# PS 16:0_14:0

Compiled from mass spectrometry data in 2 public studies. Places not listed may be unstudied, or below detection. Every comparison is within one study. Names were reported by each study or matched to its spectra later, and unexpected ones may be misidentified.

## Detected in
- MIA PaCa-2 cells (Homo sapiens); 1 study
- bone marrow-derived macrophages (Mus musculus); 1 study

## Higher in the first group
- LPS plus IFNγ vs untreated — bone marrow-derived macrophages from mice — 3.3-fold (n=4)